# RIMBP3, RIMS-binding protein 3A, Homo sapiens

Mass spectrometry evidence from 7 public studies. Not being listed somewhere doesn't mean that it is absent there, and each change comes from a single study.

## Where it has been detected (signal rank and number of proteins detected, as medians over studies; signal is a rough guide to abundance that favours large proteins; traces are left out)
  SEM cells	#570 of 8100 (1 study)
  sperm	#3200 of 6300 (2 studies, 2200 to 4100)
  HEK293 cells	#6100 of 8700 (1 study)

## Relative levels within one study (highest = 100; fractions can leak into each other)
  NALM-16 cells 100, PEER cells 78, MOLT-13 cells 57, P30-OHKUBO cells 50, down to P12-ICHIKAWA cells 14

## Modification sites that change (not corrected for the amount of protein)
  S314 phosphorylation (Q9UFD9): vvDD-IL2 vaccinia virus infection vs mock, in human PANC-1 pancreatic carcinoma cells: 1.6x lower (n=4)
  S314 phosphorylation (Q9UFD9): 4 days vs 0 min of differentiation, in human pluripotent stem cells differentiating into cerebral organoids: 2.9x higher (n=4)
  S314 phosphorylation (Q9UFD9): 8 days vs 0 min of differentiation, in human pluripotent stem cells differentiating into cerebral organoids: 2.8x higher (n=4)